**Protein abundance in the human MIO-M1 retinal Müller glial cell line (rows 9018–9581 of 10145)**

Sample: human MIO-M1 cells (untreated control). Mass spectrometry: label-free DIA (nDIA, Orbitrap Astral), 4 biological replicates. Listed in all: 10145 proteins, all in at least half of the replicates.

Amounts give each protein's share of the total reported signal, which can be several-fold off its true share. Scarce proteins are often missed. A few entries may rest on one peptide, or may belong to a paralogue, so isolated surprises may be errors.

symbol	protein name	amount (ppm)
MANEAL	Glycoprotein endo-alpha-1,2-mannosidase-like protein	2.1
TUBE1	Tubulin epsilon chain	2.1
GUCY1A2	Guanylate cyclase soluble subunit alpha-2	2.1
TSHZ3	Teashirt homolog 3	2.1
FOXRED2	FAD-dependent oxidoreductase domain-containing protein 2	2.1
DCAF10	DDB1- and CUL4-associated factor 10	2.1
SLC25A51	Mitochondrial nicotinamide adenine dinucleotide transporter SLC25A51	2.1
REEP6	Receptor expression-enhancing protein 6	2.1
SAP30L	Histone deacetylase complex subunit SAP30L	2.1
TBC1D31	TBC1 domain family member 31	2.1
JRKL	Jerky protein homolog-like	2.1
HDAC10	Polyamine deacetylase HDAC10	2.1
USH2A	Usherin	2.1
AKIRIN2	Akirin-2	2.1
HRH1	Histamine H1 receptor	2.1
TMEM248	Transmembrane protein 248	2.1
WASH6P	WAS protein family homolog 6	2.1
TSPYL4	Testis-specific Y-encoded-like protein 4	2.1
CRACR2A	EF-hand calcium-binding domain-containing protein 4B	2.1
FAM167A	Protein FAM167A	2.1
IL10RB	Interleukin-10 receptor subunit beta	2.1
ZBED6	Zinc finger BED domain-containing protein 6	2.1
ITGB3BP	Centromere protein R	2.1
ABHD13	Protein ABHD13	2.1
MAPK6	Mitogen-activated protein kinase 6	2.1
IDNK	Probable gluconokinase	2.1
ZNF264	Zinc finger protein 264	2.1
RWDD3	RWD domain-containing protein 3	2.1
ZCCHC7	Zinc finger CCHC domain-containing protein 7	2.1
SPOP	Speckle-type POZ protein	2.1
TFPT	TCF3 fusion partner	2.1
SNAPC4	snRNA-activating protein complex subunit 4	2.1
CMTM7	CKLF-like MARVEL transmembrane domain-containing protein 7	2.1
SMPD2	Sphingomyelin phosphodiesterase 2	2.1
VSIG10	V-set and immunoglobulin domain-containing protein 10	2.1
LY75	Lymphocyte antigen 75	2.1
MREG	Melanoregulin	2.1
HYKK	Hydroxylysine kinase	2.1
LAMA5	Laminin subunit alpha-5	2.1
PPP1R3F	Protein phosphatase 1 regulatory subunit 3F	2.1
MARK1	Serine/threonine-protein kinase MARK1	2.1
FSIP2	Fibrous sheath-interacting protein 2	2.1
TUBA8	Tubulin alpha-8 chain	2
SEL1L3	Protein sel-1 homolog 3	2
MDM1	Nuclear protein MDM1	2
KRT3	Keratin, type II cytoskeletal 3	2
NR1D2	Nuclear receptor subfamily 1 group D member 2	2
TMTC1	Protein O-mannosyl-transferase TMTC1	2
H2BC5	Histone H2B type 1-D	2
RUSC2	AP-4 complex accessory subunit RUSC2	2
RASSF7	Ras association domain-containing protein 7	2
LRRC32	Transforming growth factor beta activator LRRC32	2
B9D2	B9 domain-containing protein 2	2
CCSER2	Serine-rich coiled-coil domain-containing protein 2	2
MAST4	Microtubule-associated serine/threonine-protein kinase 4	2
CD164	Sialomucin core protein 24	2
SLC38A4	Sodium-coupled neutral amino acid transporter 4	2
SH3BP5	SH3 domain-binding protein 5	2
KIAA0586	Protein TALPID3	2
ING4	Inhibitor of growth protein 4	2
MFSD8	Major facilitator superfamily domain-containing protein 8	2
MICU3	Calcium uptake protein 3, mitochondrial	2
GPR155	Lysosomal cholesterol signaling protein	2
TOPORS	E3 ubiquitin-protein ligase Topors	2
SLC25A39	Mitochondrial glutathione transporter SLC25A39	2
AP1AR	AP-1 complex-associated regulatory protein	2
SMIM8	Small integral membrane protein 8	2
CHDH	Choline dehydrogenase, mitochondrial	2
OGN	Mimecan	2
RNF139	E3 ubiquitin-protein ligase RNF139	2
SEMA4B	Semaphorin-4B	2
EPHA5	Ephrin type-A receptor 5	2
TEK	Angiopoietin-1 receptor	2
ARID4A	AT-rich interactive domain-containing protein 4A	2
RPL22L1	Ribosomal protein eL22-like	2
MEF2A	Myocyte-specific enhancer factor 2A	2
APLP1	Amyloid beta precursor like protein 1	2
DOT1L	Histone-lysine N-methyltransferase, H3 lysine-79 specific	2
EEIG1	Early estrogen-induced gene 1 protein	2
PER1	Period circadian protein homolog 1	2
ZC4H2	Zinc finger C4H2 domain-containing protein	2
RSRP1	Arginine/serine-rich protein 1	2
ASB7	Ankyrin repeat and SOCS box protein 7	2
R3HDM2	R3H domain-containing protein 2	2
SMIM13	Small integral membrane protein 13	2
ACSL5	Long-chain-fatty-acid--CoA ligase 5	2
TRIM72	Tripartite motif-containing protein 72	2
IFFO2	Intermediate filament family orphan 2	2
ZDHHC21	Palmitoyltransferase ZDHHC21	2
ZDHHC12	Palmitoyltransferase ZDHHC12	2
TMEM39B	Transmembrane protein 39B	2
KAT2B	Histone acetyltransferase KAT2B	2
ZDHHC4	Palmitoyltransferase ZDHHC4	2
SERINC5	Serine incorporator 5	2
SLITRK1	SLIT and NTRK-like protein 1	2
DSEL	Dermatan-sulfate epimerase-like protein	2
GRPEL2	GrpE protein homolog 2, mitochondrial	1.9
ARFGEF3	Brefeldin A-inhibited guanine nucleotide-exchange protein 3	1.9
SDCCAG8	Serologically defined colon cancer antigen 8	1.9
SETD6	N-lysine methyltransferase SETD6	1.9
HLA-F	HLA class I histocompatibility antigen, alpha chain F	1.9
C1orf159	Uncharacterized protein C1orf159	1.9
NEMP2	Nuclear envelope integral membrane protein 2	1.9
PLEKHO1	Pleckstrin homology domain-containing family O member 1	1.9
MAGEC2	Melanoma-associated antigen C2	1.9
NEK8	Serine/threonine-protein kinase Nek8	1.9
SNAPC5	snRNA-activating protein complex subunit 5	1.9
DCDC1	Doublecortin domain-containing protein 1	1.9
ENPP5	Ectonucleotide pyrophosphatase/phosphodiesterase family member 5	1.9
ANAPC13	Anaphase-promoting complex subunit 13	1.9
EPC1	Enhancer of polycomb homolog 1	1.9
MUC1	Mucin-1	1.9
SNRNP35	U11/U12 small nuclear ribonucleoprotein 35 kDa protein	1.9
PCDHGB5	Protocadherin gamma-B5	1.9
ZNF146	Zinc finger protein OZF	1.9
KCNQ5	Potassium voltage-gated channel subfamily KQT member 5	1.9
SLCO3A1	Solute carrier organic anion transporter family member 3A1	1.9
PCDHGB6	Protocadherin gamma-B6	1.9
EOLA1	Protein EOLA1	1.9
ANKRD34A	Ankyrin repeat domain-containing protein 34A	1.9
NID2	Nidogen-2	1.9
INTS6L	Integrator complex subunit 6-like	1.9
NPHP4	Nephrocystin-4	1.9
ZNHIT1	Zinc finger HIT domain-containing protein 1	1.9
B3GALNT1	UDP-GalNAc:beta-1,3-N-acetylgalactosaminyltransferase 1	1.9
TMEM17	Transmembrane protein 17	1.9
CDT1	DNA replication factor Cdt1	1.9
HMBOX1	Homeobox-containing protein 1	1.9
SPIN3	Spindlin-3	1.9
MTURN	Maturin	1.9
BMPR2	Bone morphogenetic protein receptor type-2	1.9
HIVEP1	Zinc finger protein 40	1.9
SLF2	SMC5-SMC6 complex localization factor protein 2	1.9
HEXD	Hexosaminidase D	1.9
ADAMTS2	A disintegrin and metalloproteinase with thrombospondin motifs 2	1.9
ZFP82	Zinc finger protein 82 homolog	1.9
NAT9	Alpha/beta-tubulin-N-acetyltransferase 9	1.9
CABLES2	CDK5 and ABL1 enzyme substrate 2	1.9
TRAF5	TNF receptor-associated factor 5	1.9
HVCN1	Voltage-gated hydrogen channel 1	1.9
SUSD6	Sushi domain-containing protein 6	1.9
C1orf74	UPF0739 protein C1orf74	1.9
FAAP24	Fanconi anemia core complex-associated protein 24	1.9
ATG14	Beclin 1-associated autophagy-related key regulator	1.9
NRGN	Neurogranin	1.9
DENND3	DENN domain-containing protein 3	1.9
PRDM15	PR domain zinc finger protein 15	1.9
PLEKHG5	Pleckstrin homology domain-containing family G member 5	1.9
SLC35E2B	Solute carrier family 35 member E2B	1.9
AJUBA	LIM domain-containing protein ajuba	1.9
ZNF445	Zinc finger protein 445	1.8
PRR14L	Protein PRR14L	1.8
STK16	Serine/threonine-protein kinase 16	1.8
RBM41	RNA-binding protein 41	1.8
UBOX5	RING finger protein 37	1.8
CARD6	Caspase recruitment domain-containing protein 6	1.8
PTEN	Phosphatidylinositol 3,4,5-trisphosphate 3-phosphatase and dual-specificity protein phosphatase PTEN	1.8
ZRSR2	U2 small nuclear ribonucleoprotein auxiliary factor 35 kDa subunit-related protein 2	1.8
FAM219A	Protein FAM219A	1.8
ENPP2	Autotaxin	1.8
WDR25	WD repeat-containing protein 25	1.8
TMEM242	Transmembrane protein 242	1.8
RXYLT1	Ribitol-5-phosphate xylosyltransferase 1	1.8
ZDHHC18	Palmitoyltransferase ZDHHC18	1.8
TADA2A	Transcriptional adapter 2-alpha	1.8
RCAN3	Calcipressin-3	1.8
GKAP1	G kinase-anchoring protein 1	1.8
SMO	Protein smoothened	1.8
ZSCAN21	Zinc finger and SCAN domain-containing protein 21	1.8
MEGF8	Multiple epidermal growth factor-like domains protein 8	1.8
NRG1	Pro-neuregulin-1, membrane-bound isoform	1.8
FUZ	Protein fuzzy homolog	1.8
DCAF4	DDB1- and CUL4-associated factor 4	1.8
FIBCD1	Fibrinogen C domain-containing protein 1	1.8
KLHL20	Kelch-like protein 20	1.8
CGREF1	Cell growth regulator with EF hand domain protein 1	1.8
HPS1	BLOC-3 complex member HPS1	1.8
PDE3A	cGMP-inhibited 3',5'-cyclic phosphodiesterase 3A	1.8
TMEM98	Transmembrane protein 98	1.8
RUBCN	Run domain Beclin-1-interacting and cysteine-rich domain-containing protein	1.8
MYL1	Myosin light chain 1/3, skeletal muscle isoform	1.8
METTL18	Histidine protein methyltransferase 1 homolog	1.8
RAB38	Ras-related protein Rab-38	1.8
ZDHHC2	Palmitoyltransferase ZDHHC2	1.8
WHAMM	WASP homolog-associated protein with actin, membranes and microtubules	1.8
SPTA1	Spectrin alpha chain, erythrocytic 1	1.8
ZNF888	Zinc finger protein 888	1.8
KATNBL1	KATNB1-like protein 1	1.8
LACC1	Purine nucleoside phosphorylase LACC1	1.8
ZBTB45	Zinc finger and BTB domain-containing protein 45	1.8
ABHD2	Monoacylglycerol lipase ABHD2	1.8
B3GNTL1	Queuosine-tRNA galactosyltransferase	1.8
ANGPT2	Angiopoietin-2	1.8
S100A8	Protein S100-A8	1.8
RSAD1	Radical S-adenosyl methionine domain-containing protein 1, mitochondrial	1.8
FBXO6	F-box only protein 6	1.8
HYAL2	Hyaluronidase-2	1.8
GAREM1	GRB2-associated and regulator of MAPK protein 1	1.8
POLM	DNA-directed DNA/RNA polymerase mu	1.8
GNPTAB	N-acetylglucosamine-1-phosphotransferase subunits alpha/beta	1.8
FAM76A	Protein FAM76A	1.8
CCHCR1	Coiled-coil alpha-helical rod protein 1	1.8
FAM20C	Extracellular serine/threonine protein kinase FAM20C	1.8
ARV1	Protein ARV1	1.8
FAM185A	Protein FAM185A	1.7
CDON	Cell adhesion molecule-related/down-regulated by oncogenes	1.7
TGFB3	Transforming growth factor beta-3 proprotein	1.7
RNF141	RING finger protein 141	1.7
KDM4F	Probable lysine-specific demethylase 4F	1.7
PALD1	Paladin	1.7
ZMYM6	Zinc finger MYM-type protein 6	1.7
TSKU	Tsukushi	1.7
SSBP4	Single-stranded DNA-binding protein 4	1.7
STXBP5L	Syntaxin-binding protein 5-like	1.7
HEMK1	MTRF1L release factor glutamine methyltransferase	1.7
PLCD4	1-phosphatidylinositol 4,5-bisphosphate phosphodiesterase delta-4	1.7
TMCO6	Transmembrane and coiled-coil domain-containing protein 6	1.7
TEN1	CST complex subunit TEN1	1.7
PDZK1	Na(+)/H(+) exchange regulatory cofactor NHE-RF3	1.7
SYNDIG1	Synapse differentiation-inducing gene protein 1	1.7
PCDHB3	Protocadherin beta-3	1.7
SNN	Stannin	1.7
RARB	Retinoic acid receptor beta	1.7
ORMDL3	ORM1-like protein 3	1.7
ZNF691	Zinc finger protein 691	1.7
SPATA2	Spermatogenesis-associated protein 2	1.7
KICS2	KICSTOR subunit 2	1.7
ST6GALNAC4	Alpha-N-acetyl-neuraminyl-2,3-beta-galactosyl-1,3-N-acetyl-galactosaminide alpha-2,6-sialyltransferase	1.7
STK32C	Serine/threonine-protein kinase 32C	1.7
FOXO1	Forkhead box protein O1	1.7
PDE7B	3',5'-cyclic-AMP phosphodiesterase 7B	1.7
TMEM131L	Transmembrane protein 131-like	1.7
MLF1	Myeloid leukemia factor 1	1.7
C3orf33	Protein C3orf33	1.7
GPR161	G-protein coupled receptor 161	1.7
CYS1	Cystin-1	1.7
RAB40B	Ras-related protein Rab-40B	1.7
PEX7	Peroxisomal targeting signal 2 receptor	1.7
KMT2E	Inactive histone-lysine N-methyltransferase 2E	1.7
PLA2G6	85/88 kDa calcium-independent phospholipase A2	1.7
RDH12	Retinol dehydrogenase 12	1.7
MFSD14B	Hippocampus abundant transcript-like protein 1	1.7
EFCAB2	Dynein regulatory complex protein 8	1.7
LTO1	Protein LTO1 homolog	1.7
ZNF564	Zinc finger protein 564	1.7
DGKI	Diacylglycerol kinase iota	1.7
ZNF414	Zinc finger protein 414	1.7
AXIN1	Axin-1	1.7
GALNT16	Polypeptide N-acetylgalactosaminyltransferase 16	1.7
ZNF3	Zinc finger protein 3	1.7
CPED1	Cadherin-like and PC-esterase domain-containing protein 1	1.7
DMTF1	Cyclin-D-binding Myb-like transcription factor 1	1.7
C1orf21	Uncharacterized protein C1orf21	1.7
ZNF770	Zinc finger protein 770	1.7
SFXN5	Sideroflexin-5	1.7
BTN3A1	Butyrophilin subfamily 3 member A1	1.7
PLEKHN1	Pleckstrin homology domain-containing family N member 1	1.7
WT1	Wilms tumor protein	1.7
DNAJC6	Auxilin	1.7
MCRIP2	MAPK regulated corepressor interacting protein 2	1.7
TOB2	Protein Tob2	1.7
MFSD12	Major facilitator superfamily domain-containing protein 12	1.7
C18orf32	UPF0729 protein C18orf32	1.7
HS6ST1	Heparan-sulfate 6-O-sulfotransferase 1	1.7
CCDC15	Coiled-coil domain-containing protein 15	1.7
PIEZO2	Piezo-type mechanosensitive ion channel component 2	1.7
PDE3B	cGMP-inhibited 3',5'-cyclic phosphodiesterase 3B	1.7
KLHL15	Kelch-like protein 15	1.7
SS18L2	SS18-like protein 2	1.7
ARAP2	Arf-GAP with Rho-GAP domain, ANK repeat and PH domain-containing protein 2	1.7
USP38	Ubiquitin carboxyl-terminal hydrolase 38	1.7
REXO1	RNA exonuclease 1 homolog	1.7
E2F1	Transcription factor E2F1	1.7
PCDHGC5	Protocadherin gamma-C5	1.7
RNF10	E3 ubiquitin-protein ligase RNF10	1.7
S100PBP	S100P-binding protein	1.7
SFMBT1	Scm-like with four MBT domains protein 1	1.7
CNTROB	Centrobin	1.7
CCBE1	Collagen and calcium-binding EGF domain-containing protein 1	1.7
CALCRL	Calcitonin gene-related peptide type 1 receptor	1.7
ZNF195	Zinc finger protein 195	1.7
SLC39A13	Zinc transporter ZIP13	1.6
PLEKHG1	Pleckstrin homology domain-containing family G member 1	1.6
TBC1D8	TBC1 domain family member 8	1.6
RNF19A	E3 ubiquitin-protein ligase RNF19A	1.6
DAGLA	Diacylglycerol lipase-alpha	1.6
SHOX2	Short stature homeobox protein 2	1.6
B3GNT2	N-acetyllactosaminide beta-1,3-N-acetylglucosaminyltransferase 2	1.6
JAZF1	Juxtaposed with another zinc finger protein 1	1.6
BCL7A	B-cell CLL/lymphoma 7 protein family member A	1.6
CEP128	Centrosomal protein of 128 kDa	1.6
GRIK2	Glutamate receptor ionotropic, kainate 2	1.6
NLRP1	NACHT, LRR and PYD domains-containing protein 1	1.6
ATXN7	Ataxin-7	1.6
ZNF417	Zinc finger protein 417	1.6
ASPHD1	Aspartate beta-hydroxylase domain-containing protein 1	1.6
CISD3	CDGSH iron-sulfur domain-containing protein 3, mitochondrial	1.6
TLCD1	TLC domain-containing protein 1	1.6
MTF1	Metal regulatory transcription factor 1	1.6
FANCF	Fanconi anemia group F protein	1.6
RCHY1	RING finger and CHY zinc finger domain-containing protein 1	1.6
FAM234B	Protein FAM234B	1.6
PHTF2	Protein PHTF2	1.6
PARD3B	Partitioning defective 3 homolog B	1.6
FMOD	Fibromodulin	1.6
ZC3H10	Zinc finger CCCH domain-containing protein 10	1.6
CRLS1	Cardiolipin synthase (CMP-forming)	1.6
KLF5	Krueppel-like factor 5	1.6
TTC31	Tetratricopeptide repeat protein 31	1.6
USP45	Ubiquitin carboxyl-terminal hydrolase 45	1.6
KDM8	Bifunctional peptidase and arginyl-hydroxylase JMJD5	1.6
SOX13	Transcription factor SOX-13	1.6
RAB9B	Ras-related protein Rab-9B	1.6
TBX15	T-box transcription factor TBX15	1.6
PSENEN	Gamma-secretase subunit PEN-2	1.6
SS18L1	Calcium-responsive transactivator	1.6
DYRK2	Dual specificity tyrosine-phosphorylation-regulated kinase 2	1.6
YY1AP1	YY1-associated protein 1	1.6
ARMCX6	Protein ARMCX6	1.6
IRX3	Iroquois-class homeodomain protein IRX-3	1.6
DUSP7	Dual specificity protein phosphatase 7	1.6
SLC16A13	Monocarboxylate transporter 13	1.6
JAG1	Protein jagged-1	1.6
STX1B	Syntaxin-1B	1.6
CYP27C1	Cytochrome P450 27C1	1.6
LAMA3	Laminin subunit alpha-3	1.6
NAA60	N-alpha-acetyltransferase 60	1.6
TRMT44	Probable tRNA (uracil-O(2)-)-methyltransferase	1.6
PLXNB1	Plexin-B1	1.6
ACCS	1-aminocyclopropane-1-carboxylate synthase-like protein 1	1.6
FAM118A	Protein FAM118A	1.6
RFX7	DNA-binding protein RFX7	1.6
WSB2	WD repeat and SOCS box-containing protein 2	1.6
EPB41L4A	Band 4.1-like protein 4A	1.6
PPM1D	Protein phosphatase 1D	1.6
IKBKE	Inhibitor of nuclear factor kappa-B kinase subunit epsilon	1.6
REEP2	Receptor expression-enhancing protein 2	1.6
NFE2L1	Endoplasmic reticulum membrane sensor NFE2L1	1.6
SPIN2B	Spindlin-2B	1.6
INO80B	INO80 complex subunit B	1.6
ZNF688	Zinc finger protein 688	1.6
PYROXD2	Pyridine nucleotide-disulfide oxidoreductase domain-containing protein 2	1.6
ZNF611	Zinc finger protein 611	1.6
UBXN2A	UBX domain-containing protein 2A	1.6
HERC6	Probable E3 ubiquitin-protein ligase HERC6	1.6
GAS2L3	GAS2-like protein 3	1.6
C16orf87	UPF0547 protein C16orf87	1.6
STRADB	STE20-related kinase adapter protein beta	1.6
E2F3	Transcription factor E2F3	1.6
SLC25A28	Mitoferrin-2	1.6
PLEK	Pleckstrin	1.6
ZNF12	Zinc finger protein 12	1.6
KRT16	Keratin, type I cytoskeletal 16	1.6
FBXL3	F-box/LRR-repeat protein 3	1.6
PTK2B	Protein-tyrosine kinase 2-beta	1.6
RAB36	Ras-related protein Rab-36	1.6
NPAS2	Neuronal PAS domain-containing protein 2	1.6
THUMPD2	U6 snRNA (guanine-N(2))-methyltransferase THUMPD2	1.6
NFKBIL1	NF-kappa-B inhibitor-like protein 1	1.6
SYBU	Syntabulin	1.6
PCDHB9	Protocadherin beta-9	1.6
ZC3H6	Zinc finger CCCH domain-containing protein 6	1.5
PEX2	Peroxisome biogenesis factor 2	1.5
CHST2	Carbohydrate sulfotransferase 2	1.5
ZNF503	Zinc finger protein 503	1.5
LRP6	Low-density lipoprotein receptor-related protein 6	1.5
MFSD3	Major facilitator superfamily domain-containing protein 3	1.5
TICAM1	TIR domain-containing adapter molecule 1	1.5
SLC25A26	Mitochondrial S-adenosylmethionine carrier protein	1.5
ARMC7	Armadillo repeat-containing protein 7	1.5
PITPNM2	Membrane-associated phosphatidylinositol transfer protein 2	1.5
CASP8AP2	CASP8-associated protein 2	1.5
EPHX4	Epoxide hydrolase 4	1.5
TCAF2	TRPM8 channel-associated factor 2	1.5
TMEM260	Protein O-mannosyl-transferase TMEM260	1.5
REX1BD	Required for excision 1-B domain-containing protein	1.5
CERK	Ceramide kinase	1.5
RNF145	RING finger protein 145	1.5
USP9Y	Ubiquitin carboxyl-terminal hydrolase 9Y	1.5
PITX2	Pituitary homeobox 2	1.5
VDR	Vitamin D3 receptor	1.5
ALKBH1	Nucleic acid dioxygenase ALKBH1	1.5
PRICKLE2	Prickle-like protein 2	1.5
PRR16	Protein Largen	1.5
GYPC	Glycophorin-C	1.5
ZCCHC14	Zinc finger CCHC domain-containing protein 14	1.5
ZNF625	Zinc finger protein 625	1.5
KLHL8	Kelch-like protein 8	1.5
C2orf68	UPF0561 protein C2orf68	1.5
ARL16	ADP-ribosylation factor-like protein 16	1.5
USP35	Ubiquitin carboxyl-terminal hydrolase 35	1.5
MAFK	Transcription factor MafK	1.5
DGCR2	Integral membrane protein DGCR2/IDD	1.5
SCAND1	SCAN domain-containing protein 1	1.5
ANKRD46	Ankyrin repeat domain-containing protein 46	1.5
EN1	Homeobox protein engrailed-1	1.5
SLC2A13	Proton myo-inositol cotransporter	1.5
TNIP2	TNFAIP3-interacting protein 2	1.5
ZNF511	Zinc finger protein 511	1.5
PABPC1L	Polyadenylate-binding protein 1-like	1.5
CTDSP2	Carboxy-terminal domain RNA polymerase II polypeptide A small phosphatase 2	1.5
ZKSCAN4	Zinc finger protein with KRAB and SCAN domains 4	1.5
CRAMP1	Protein cramped-like	1.5
B4GALT6	Beta-1,4-galactosyltransferase 6	1.5
LIN7B	Protein lin-7 homolog B	1.5
ROBO3	Roundabout homolog 3	1.5
FAM219B	Protein FAM219B	1.5
ZFP90	Zinc finger protein 90 homolog	1.5
METTL22	Methyltransferase-like protein 22	1.5
ZNF573	Zinc finger protein 573	1.5
CPZ	Carboxypeptidase Z	1.5
MARCHF7	E3 ubiquitin-protein ligase MARCHF7	1.5
MIEF2	Mitochondrial dynamics protein MID49	1.5
TGFBR3	Transforming growth factor beta receptor type 3	1.5
PHF13	PHD finger protein 13	1.5
MPHOSPH9	M-phase phosphoprotein 9	1.5
TBL1Y	F-box-like/WD repeat-containing protein TBL1Y	1.5
ZNF446	Zinc finger protein 446	1.5
BFAR	Bifunctional apoptosis regulator	1.4
AGO4	Protein argonaute-4	1.4
CBY1	Protein chibby homolog 1	1.4
SMAGP	Small cell adhesion glycoprotein	1.4
ZNF324	Zinc finger protein 324A	1.4
RYK	Tyrosine-protein kinase RYK	1.4
S1PR2	Sphingosine 1-phosphate receptor 2	1.4
SATB1	DNA-binding protein SATB1	1.4
TIRAP	Toll/interleukin-1 receptor domain-containing adapter protein	1.4
TMOD1	Tropomodulin-1	1.4
EYA1	Protein phosphatase EYA1	1.4
BRF2	Transcription factor IIIB 50 kDa subunit	1.4
SLC15A3	Solute carrier family 15 member 3	1.4
PRICKLE3	Prickle planar cell polarity protein 3	1.4
SLC22A23	Solute carrier family 22 member 23	1.4
SRPX2	Sushi repeat-containing protein SRPX2	1.4
SGMS2	Phosphatidylcholine:ceramide cholinephosphotransferase 2	1.4
MUTYH	Adenine DNA glycosylase	1.4
PTPN18	Tyrosine-protein phosphatase non-receptor type 18	1.4
PPP1R16A	Protein phosphatase 1 regulatory subunit 16A	1.4
C10orf90	(E2-independent) E3 ubiquitin-conjugating enzyme FATS	1.4
MGAM	Maltase-glucoamylase	1.4
TEX30	Testis-expressed protein 30	1.4
NFIL3	Nuclear factor interleukin-3-regulated protein	1.4
CPAP	Centrosomal P4.1-associated protein	1.4
ARHGAP25	Rho GTPase-activating protein 25	1.4
MTERF1	Transcription termination factor 1, mitochondrial	1.4
FEM1A	Protein fem-1 homolog A	1.4
TXLNGY	Putative gamma-taxilin 2	1.4
TRPC4	Short transient receptor potential channel 4	1.4
RFX2	DNA-binding protein RFX2	1.4
PHLDB3	Pleckstrin homology-like domain family B member 3	1.4
KMT5A	N-lysine methyltransferase KMT5A	1.4
LIN37	Protein lin-37 homolog	1.4
DNAH10	Dynein axonemal heavy chain 10	1.4
ERN1	Serine/threonine-protein kinase/endoribonuclease IRE1	1.4
LANCL3	LanC-like protein 3	1.4
MTARC1	Mitochondrial amidoxime-reducing component 1	1.4
UNC5B	Netrin receptor UNC5B	1.4
SOX5	Transcription factor SOX-5	1.4
REV1	DNA repair protein REV1	1.4
IRF5	Interferon regulatory factor 5	1.4
PDE4B	3',5'-cyclic-AMP phosphodiesterase 4B	1.4
TMEM35B	Transmembrane protein 35B	1.4
NUPR1	Nuclear protein 1	1.4
ANGPT1	Angiopoietin-1	1.4
ARL4A	ADP-ribosylation factor-like protein 4A	1.4
SNED1	Sushi, nidogen and EGF-like domain-containing protein 1	1.4
ZBTB22	Zinc finger and BTB domain-containing protein 22	1.4
DOCK4	Dedicator of cytokinesis protein 4	1.4
DUS4L	tRNA-dihydrouridine(20a/20b) synthase [NAD(P)+]-like	1.4
BNC2	Zinc finger protein basonuclin-2	1.4
CYP4F12	Cytochrome P450 4F12	1.4
FIBIN	Fin bud initiation factor homolog	1.4
TMEM51	Transmembrane protein 51	1.4
TFDP3	Transcription factor Dp family member 3	1.3
MINDY2	Ubiquitin carboxyl-terminal hydrolase MINDY-2	1.3
CCNT2	Cyclin-T2	1.3
FAM117A	Protein FAM117A	1.3
LURAP1L	Leucine rich adaptor protein 1-like	1.3
FURIN	Furin	1.3
NPRL2	GATOR1 complex protein NPRL2	1.3
INSIG1	Insulin-induced gene 1 protein	1.3
RNF130	E3 ubiquitin-protein ligase RNF130	1.3
GSTA5	Glutathione S-transferase A5	1.3
ZSWIM9	Uncharacterized protein ZSWIM9	1.3
BTBD8	BTB/POZ domain-containing protein 8	1.3
KPNA7	Importin subunit alpha-8	1.3
CDKL5	Cyclin-dependent kinase-like 5	1.3
RAB20	Ras-related protein Rab-20	1.3
SNAPC3	snRNA-activating protein complex subunit 3	1.3
AMH	Muellerian-inhibiting factor	1.3
GXYLT2	Glucoside xylosyltransferase 2	1.3
EEF2KMT	Protein-lysine N-methyltransferase EEF2KMT	1.3
ZC3H3	Zinc finger CCCH domain-containing protein 3	1.3
TRIM34	E3 ubiquitin-protein ligase TRIM34	1.3
MYBL2	Myb-related protein B	1.3
NDP	Norrin	1.3
MIIP	Migration and invasion-inhibitory protein	1.3
SLITRK6	SLIT and NTRK-like protein 6	1.3
MRNIP	MRN complex-interacting protein	1.3
DET1	DET1 homolog	1.3
DENND1B	DENN domain-containing protein 1B	1.3
TEX15	Testis-expressed protein 15	1.3
PHETA2	Sesquipedalian-2	1.3
TAF11	Transcription initiation factor TFIID subunit 11	1.3
RGPD5	RANBP2-like and GRIP domain-containing protein 5/6	1.3
ZNF174	Zinc finger protein 174	1.3
DCAF15	DDB1- and CUL4-associated factor 15	1.3
TTLL5	Tubulin polyglutamylase TTLL5	1.3
MLLT6	Protein AF-17	1.3
TMEM120B	Transmembrane protein 120B	1.3
ACKR3	Atypical chemokine receptor 3	1.3
PRELID3A	PRELI domain containing protein 3A	1.3
ZNF260	Zinc finger protein 260	1.3
PCDHB16	Protocadherin beta-16	1.3
TSPAN18	Tetraspanin-18	1.3
OR14I1	Olfactory receptor 14I1	1.3
SEMA3F	Semaphorin-3F	1.3
LSM11	U7 snRNA-associated Sm-like protein LSm11	1.3
PARP3	Protein mono-ADP-ribosyltransferase PARP3	1.3
MAP9	Microtubule-associated protein 9	1.3
KYNU	Kynureninase	1.3
CHCHD10	Coiled-coil-helix-coiled-coil-helix domain-containing protein 10, mitochondrial	1.3
KIAA1549L	UPF0606 protein KIAA1549L	1.3
RCBTB2	RCC1 and BTB domain-containing protein 2	1.3
TTC39A	Tetratricopeptide repeat protein 39A	1.3
ZFPM1	Zinc finger protein ZFPM1	1.3
NR1D1	Nuclear receptor subfamily 1 group D member 1	1.3
HMGXB3	HMG domain-containing protein 3	1.3
SLC2A8	Solute carrier family 2, facilitated glucose transporter member 8	1.3
INSYN2B	Protein INSYN2B	1.3
RNF121	E3 ubiquitin ligase RNF121	1.3
FAM204A	Protein FAM204A	1.3
RELL2	RELT-like protein 2	1.3
WHRN	Whirlin	1.3
RFXANK	DNA-binding protein RFXANK	1.2
LYPD1	Ly6/PLAUR domain-containing protein 1	1.2
GPR18	N-arachidonyl glycine receptor	1.2
SALL3	Sal-like protein 3	1.2
CENPW	Centromere protein W	1.2
SPIDR	DNA repair-scaffolding protein	1.2
HEXIM2	Protein HEXIM2	1.2
SLC19A2	Thiamine transporter 1	1.2
PLEKHA7	Pleckstrin homology domain-containing family A member 7	1.2
AKNA	Microtubule organization protein AKNA	1.2
PLEKHA4	Pleckstrin homology domain-containing family A member 4	1.2
RNF112	RING finger protein 112	1.2
PROSER1	Proline and serine-rich protein 1	1.2
TRIM68	E3 ubiquitin-protein ligase TRIM68	1.2
ZBTB47	Zinc finger and BTB domain-containing protein 47	1.2
VSTM2L	V-set and transmembrane domain-containing protein 2-like protein	1.2
STK36	Serine/threonine-protein kinase 36	1.2
CPEB4	Cytoplasmic polyadenylation element-binding protein 4	1.2
CEP68	Centrosomal protein of 68 kDa	1.2
SH2D3C	SH2 domain-containing protein 3C	1.2
SOX6	Transcription factor SOX-6	1.2
BTBD7	BTB/POZ domain-containing protein 7	1.2
FMO4	Dimethylaniline monooxygenase [N-oxide-forming] 4	1.2
ZBTB8A	Zinc finger and BTB domain-containing protein 8A	1.2
TPCN2	Two pore channel protein 2	1.2
SLC10A3	P3 protein	1.2
ZNF584	Zinc finger protein 584	1.2
ZNF395	Zinc finger protein 395	1.2
RGPD2	RANBP2-like and GRIP domain-containing protein 2	1.2
LTBR	Tumor necrosis factor receptor superfamily member 3	1.2